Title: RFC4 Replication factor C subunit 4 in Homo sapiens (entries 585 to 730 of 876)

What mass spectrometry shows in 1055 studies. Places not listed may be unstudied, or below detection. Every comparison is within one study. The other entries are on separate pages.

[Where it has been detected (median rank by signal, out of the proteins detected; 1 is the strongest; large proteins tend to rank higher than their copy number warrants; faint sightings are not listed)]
• pancreatic islets  no. 3700 of 6900 (1 study)
• granulosa cells  no. 3400 of 5700 (1 study)
• microglia  no. 3900 of 7200 (1 study)
• BT40 cells  no. 3100 of 4600 (1 study)
• iPSC-derived astrocytes  no. 3800 of 6800 (4 studies, 3100 to 4000)
• choroid plexus organoids  no. 3600 of 6300 (1 study)
• lung endothelial cells  no. 4300 of 8500 (1 study)
• bile duct  no. 3200 of 4600 (1 study)
• hepatocytes  no. 3400 of 5200 (1 study)
• articular chondrocytes  no. 4000 of 7200 (1 study)
• kidney tubulointerstitium  no. 3900 of 6800 (1 study)
• synovial membrane  no. 4100 of 7000 (1 study)
• endothelial colony forming cells  no. 4400 of 8300 (1 study)
• liver endothelial cells  no. 4500 of 8400 (1 study)
• craniopharyngioma  no. 3600 of 5300 (1 study)
• MRC-5 cells (Homo sapiens with Simian adenovirus Y25 with Severe acute respiratory syndrome coronavirus 2)  no. 3800 of 5900 (1 study)
• brain  no. 3900 of 6300 (1 study)
• colon goblet cells  no. 4100 of 6800 (1 study)
• thoracic aorta  no. 4200 of 6800 (1 study)
• jejunal enterocytes  no. 4000 of 6200 (1 study)
• hepatic stellate cells  no. 4100 of 6400 (1 study)
• skin organoid epidermis  no. 4400 of 7100 (1 study)
• cardiac endothelial cells  no. 4900 of 8400 (1 study)
• blood outgrowth endothelial cells  no. 5200 of 8300 (1 study)
• retinal pigment epithelium  no. 5000 of 7100 (1 study)

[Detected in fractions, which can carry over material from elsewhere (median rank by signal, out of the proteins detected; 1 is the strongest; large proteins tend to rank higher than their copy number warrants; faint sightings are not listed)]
• melanoma cells, 80S monosomes  no. 27 of 250 (1 study)
• melanoma cells, 60S ribosomal subunits  no. 54 of 200 (1 study)
• U2OS cells, nucleus  no. 230 of 3100 (1 study)
• BEAS-2B cells, nucleus  no. 280 of 3600 (1 study)
• HL-60 cells, nucleus  no. 210 of 1900 (1 study)
• HAP1 cells, nucleus  no. 240 of 2400 (1 study)
• HEK293 cells, chromatin  no. 400 of 4500 (1 study)
• K562 cells, NP-40-soluble fraction  no. 450 of 5400 (1 study)
• HEK293 cells, Sarkosyl-soluble fraction  no. 390 of 3300 (1 study)
• HEK293 cells, polysome fractions 11-20  no. 320 of 2300 (1 study)
• HEK293F cells, nucleus  no. 520 of 5100 (1 study)
• HEK293 cells, polysome fractions 9-10  no. 410 of 2900 (1 study)
• fibroblasts, nucleus  no. 730 of 6600 (1 study)
• fibroblasts, nucleus (Homo sapiens with Murine respirovirus)  no. 740 of 6600 (1 study)
• REH cells, nucleus  no. 360 of 1400 (1 study)
• KBM-7 cells, chromatin  no. 560 of 3200 (1 study)
• NCI-H358 cells in decellularized lung scaffold, extracellular matrix extract (Homo sapiens with Rattus norvegicus)  no. 540 of 3000 (1 study)
• naive pluripotent stem cells, chromatin  no. 770 of 5600 (1 study)
• Huh7 cells, nucleus  no. 690 of 4200 (1 study)
• IMR-90 cells, insoluble fraction  no. 920 of 7300 (1 study)
• SU-DHL-5 cells, chromatin  no. 650 of 3400 (1 study)
• HEK293F cells, sucrose cushion pellet  no. 510 of 2000 (1 study)
• HEK293T cells, extracellular vesicles  no. 750 of 4200 (1 study)
• HEK293F cells, cytoplasm  no. 910 of 5700 (1 study)
• LAPC-4 cells, extracellular vesicles  no. 1000 of 5600 (1 study)
• HCT116 cells, membranes  no. 830 of 3800 (1 study)
• HEK293 cells, nucleoplasm  no. 830 of 3700 (2 studies, 790 to 860)
• MDA-MB-231 cells, nucleus  no. 940 of 4600 (1 study)
• MIA PaCa-2 cells, membranes  no. 670 of 2300 (1 study)
• HCT116 cells, nucleus  no. 760 of 2900 (2 studies, 590 to 940)
• NGP cells, plasma membrane  no. 1100 of 5500 (1 study)
• NB-EBC1 cells, plasma membrane  no. 1000 of 5000 (1 study)
• HEK293 cells, soluble fraction  no. 1000 of 4300 (1 study)
• HEK293F cells, cytosol  no. 860 of 2900 (1 study)
• BLaER1 cells, chromatin  no. 1100 of 4800 (1 study)
• HCT116 cells, cytoplasm  no. 930 of 3200 (1 study)
• Jurkat cells, extracellular vesicles  no. 1100 of 4100 (2 studies, 960 to 1300)
• metastatic melanoma tissue, extracellular vesicles  no. 1400 of 6000 (1 study)
• kidney organoids, cellular fraction  no. 1200 of 4100 (1 study)
• rhabdomyosarcoma cells, membranes  no. 1300 of 4500 (1 study)

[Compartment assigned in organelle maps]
• nucleus  U2OS cells, NCI-H2009 cells, Flp-In 293 cells, liver, HEK293 cells, SGBS preadipocytes, THP-1 cells, iNeurons, CFBE41o- cells

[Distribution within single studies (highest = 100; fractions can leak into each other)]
• liver sinusoidal endothelial cells 100, Kupffer cells 87, hepatic stellate cells 34, hepatocytes 8
• embryoid bodies 100, induced pluripotent stem cells 76, foreskin fibroblasts 38
• HL-60 cells 100, NB4 cells 66, PLB-985 cells 58, PL-21 cells 54, down to OCI-AML3 cells 30
• SK-MEL-1 cells 100, SH-4 cells 77, RPMI-7951 cells 65, A375 cells 61, down to G-361 cells 44
• COR-L24 cells 100, KYSE-270 cells 92, SU.86.86 cells 50, TT cells 32
• embryonic stem cells 100, 2102Ep cells 54
• induced pluripotent stem cells 100, iPSC-derived endothelial cells 15, HUVEC 15
• Jurkat cells 100, HEK293T cells 62, CAL-33 cells 56, SK-N-AS cells 45
• stromal vascular fraction 100, adipocytes 36
• HCT116 cells 100, U2OS cells 69, HEK293T cells 61, RPE1 cells 47
• Hep3B cells 100, PH5CH hepatocytes 94, HLF cells 81, HLE cells 79, down to SNU-182 cells 42
• A431 cells 100, K562 cells 99, NCI-H1975 cells 91, SK-MEL-2 cells 84, down to LPS141 cells 48
• Panc 10.05 cells 100, AsPC-1 cells 55, PANC-1 cells 45, HPAC cells 35, down to SW1990 cells 13
• Jurkat cells 100, K562 cells 63, U2OS cells 46, HEK293 cells 39, down to HepG2 cells 16
• PH5CH-LTm cells 100, PH5CM-LTb1 cells 94, Hep3B cells 88, PH5CH cells 83, down to SNU-182 cells 37
• GIN8 cells 100, GIN28 cells 63, GIN31 cells 54, astrocytes 35
• MDA-MB-231 cells 100, BT-549 cells 77, MCF10A cells 46
• fractions of MDA-MB-231 cells: small extracellular vesicles 100, blebbisomes 56, motile vesicles 40, large extracellular vesicles 28

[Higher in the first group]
• adrenocortical tumour vs normal adrenal tissue [adrenal gland tissue from children]: 1.6-fold (n=32)
• HIV-1 and SARS-CoV-2 co-infection vs mock [primary human brain astrocytes cultured from healthy cortical tissue]: 1.3-fold (n=3)
• EBV infection (4 days) vs uninfected [primary B cells isolated from human peripheral blood and cultured]: 2.3-fold (n=3)
• EBV infection (7 days) vs uninfected [primary B cells isolated from human peripheral blood and cultured]: 2.2-fold (n=3)
• EBV infection (14 days) vs uninfected [primary B cells isolated from human peripheral blood and cultured]: 1.8-fold (n=3)
• EBV infection (28 days) vs uninfected [primary B cells isolated from human peripheral blood and cultured]: 1.6-fold (n=3)
• triple-negative breast tumor vs matched adjacent non-tumor tissue [surgically resected breast tissue from patients with triple-negative breast cancer]: 1.7-fold (n=9)
• BT-549 triple-negative breast cancer cells vs non-tumorigenic MCF-10A cells [human BT-549 breast cancer cells vs human MCF-10A breast epithelial cells]: 1.7-fold (n=9)
• 3D culture vs 2D culture [human C3A hepatocellular carcinoma cells]: 1.8-fold (n=3)
• colorectal cancer tumor vs adjacent normal tissue [colon tissue from colorectal cancer patients]: 1.8-fold (n=45)
• invasive carcinoma vs FOXJ1-negative epithelium [laser-microdissected epithelial cells from human fallopian tube lesions and high-grade serous carcinoma]: 1.7-fold (n=6)
• heat shock vs control [crude chromatin fraction of human HEK293 cells]: 1.5-fold (n=3)
• HCMV infection (72 h) vs mock, in wild-type cells [human HFF-1 foreskin fibroblasts]: 2.1-fold (n=4)
• HCMV infection (72 h) vs mock, in ZAP knockout cells [human HFF-1 foreskin fibroblasts]: 2.1-fold (n=4)
• ATG12 knockout vs wild type [day-12 induced neurons derived from human H9 embryonic stem cells]: 1.3-fold (n=3)
• iPSC 201B7 vs parental dermal fibroblasts [human induced pluripotent stem cells 201B7 vs human dermal fibroblasts HDF1388 in culture]: 5.9-fold (n=3)
• JC polyomavirus infection (day 14) vs mock infection [small extracellular vesicles from the supernatant of human iPSC-derived astrocytes]: quantified only in JCPyV D14 (n=4)
• JC polyomavirus infection (day 28) vs mock infection [small extracellular vesicles from the supernatant of human iPSC-derived astrocytes]: quantified only in JCPyV D28 (n=4)
• hepatocellular carcinoma tumor vs adjacent non-tumor tissue [liver tissue from patients with hepatocellular carcinoma]: 7.2-fold (n=124)
• MALAT1 knockdown vs negative control [human LM3 hepatocellular carcinoma cells]: 1.6-fold (n=3)
• lung tumor vs normal tumor-adjacent tissue [lung tissue of non-small cell lung cancer patients]: 1.8-fold (n=25)
• squamous cell carcinoma vs adenocarcinoma [early-stage non-small cell lung cancer tumours]: 1.5-fold (n=32)
• large cell carcinoma vs adenocarcinoma [early-stage non-small cell lung cancer tumours]: 1.5-fold (n=22)
• large cell neuroendocrine carcinoma vs adenocarcinoma [early-stage non-small cell lung cancer tumours]: 1.7-fold (n=10)
• squamous cell carcinoma vs adenocarcinoma [primary non-small cell lung tumours from patients]: 2.4-fold (n=24)
• MDA-MB-231 triple-negative breast cancer cells vs non-tumorigenic MCF-10A cells [human MDA-MB-231 breast cancer cells vs human MCF-10A breast epithelial cells]: 2.2-fold (n=9)
• signet ring carcinoma cells vs non-cancerous epithelial cells [laser-microdissected cells from formalin-fixed prostate tissue of a patient with signet ring cell carcinoma]: 1.9-fold (n=3)
• 48 h after enzymatic dissociation vs undissociated monolayer [human induced pluripotent stem cell-derived retinal pigment epithelium monolayers]: 1.6-fold (n=3)
• 20 nm ammonium gold nanoparticles (15 µg/mL, 24 h) vs untreated [undifferentiated human THP-1 monocytic cells]: 1.5-fold (n=3)
• MVA infection (12 h) vs mock-infected (12 h) [PMA-differentiated human THP-1 macrophages]: 1.4-fold (n=2)
• H2O2 (60 min) vs untreated [chromatin fraction of human U2OS cells]: 1.7-fold (n=4)
• TNF plus Smac mimetic plus IDN-6556 (7 h) vs untreated [culture supernatant of human U937 cells]: quantified only in necroptosis 7h (n=4)

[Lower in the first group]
• 6 Gy irradiation (48 h) vs untreated, in PBRM1 knockout cells [human 1BR3-hTERT immortalized fibroblasts]: 2-fold (n=2)
• bleomycin (60 ug/mL, 72 h) vs DMSO control [human A549 lung adenocarcinoma cells]: 2-fold (n=5)
• cisplatin vs dimethylformamide vehicle [human A549 lung carcinoma cells]: 1.5-fold (n=5)
• tubercidin vs DMSO, SARS-CoV infected [human A549-ACE2 cells]: 1.5-fold (n=4)
• tubercidin vs DMSO, SARS-CoV-2 infected [human A549-ACE2 cells]: 1.5-fold (n=4)
• doxycycline-induced EWSR1-FLI1 knockdown vs untreated [human A673 Ewing sarcoma cells with doxycycline-inducible EWSR1-FLI1 shRNA]: 1.6-fold (n=3)
• osteogenic induction for 14 days vs growth medium (day 0), mock control cells [human ASC/TERT1 adipose-derived mesenchymal stem cells carrying an empty vector]: 1.5-fold (n=3)
• DZNep vs vehicle, mock-infected [primary normal human bronchial epithelial cells (NHBE) grown in culture]: 2.1-fold (n=6)
• DZNep vs vehicle, SARS-CoV-2 infected [primary normal human bronchial epithelial cells (NHBE) grown in culture]: 2.7-fold (n=6)
• 20 µM E2 vs untreated [human BT474 breast cancer cells]: 1.6-fold (n=4)
• day 70 vs day 0 of differentiation [human cerebral organoids derived from stem cells]: 1.7-fold (n=4)
• day 120 vs day 0 of differentiation [human cerebral organoids derived from stem cells]: 1.8-fold (n=4)
• differentiated cells vs stem cells [differentiated epithelial cells of human colon organoids grown in vitro vs stem cells of human colon organoids grown in vitro]: 1.7-fold (n=3)
• colorectal cancer vs adenoma [colorectal carcinoma tissue vs colorectal adenoma tissue]: 1.7-fold (n=30)
• neurons vs neural progenitor cells [cortical neurons differentiated from human induced pluripotent stem cells vs neural progenitor cells differentiated from human induced pluripotent stem cells]: 1.9-fold (n=6)
• cortical organoids (IDMA medium) vs undifferentiated iPSCs [10-week cortical organoids differentiated from human induced pluripotent stem cells vs human induced pluripotent stem cells (UCLiOO017-A-1 line)]: 8-fold (n=3)
• cortical organoids (BrainPhys medium) vs undifferentiated iPSCs [10-week cortical organoids differentiated from human induced pluripotent stem cells vs human induced pluripotent stem cells (UCLiOO017-A-1 line)]: 13-fold (n=3)
• STM METTL3 inhibitor vs DMSO [cultured human cells]: 1.3-fold (n=4)
• 14 days of differentiation (PBS) vs undifferentiated [human neural stem cells differentiated in culture for 14 days vs human neural stem cells in culture]: 1.9-fold (n=3)
• 30 days of differentiation vs undifferentiated stem cells [human neocortex-derived neuroepithelial stem cell cultures]: 2.4-fold (n=3)
• 60 days of differentiation vs undifferentiated stem cells [human neocortex-derived neuroepithelial stem cell cultures]: 2.9-fold (n=3)
• 90 days of differentiation vs undifferentiated stem cells [human neocortex-derived neuroepithelial stem cell cultures]: 2.7-fold (n=3)
• 120 days of differentiation vs undifferentiated stem cells [human neocortex-derived neuroepithelial stem cell cultures]: 2.6-fold (n=2)
• orthochromatic stage vs polychromatophilic stage [FACS-sorted erythroid cells from in vitro differentiation of human CD34+ hematopoietic stem and progenitor cells]: 1.6-fold (n=4)
• doxycycline-induced EWSR1-FLI1 knockdown vs untreated [human EW-22 Ewing sarcoma cells with doxycycline-inducible EWSR1-FLI1 shRNA]: 1.8-fold (n=3)
• gefitinib-resistant HCC827/GR vs parental HCC827 [human HCC827 lung adenocarcinoma cells]: 3.9-fold (n=3)
• LYSET knockout vs wild type [lysosomes purified from human HEK293T cells]: 2.3-fold (n=3)
• day 12 of hepatogenic differentiation vs day 0 undifferentiated [human induced pluripotent stem cells undergoing hepatogenic differentiation]: 3.7-fold (n=4)
• miR-940 overexpression vs control pre-miR transfection [human HT-1080 fibrosarcoma cells]: 1.8-fold (n=4)
• PHD2 and GSTP1 double knockout vs control [human HT29 colorectal cancer cells]: 1.8-fold (n=3)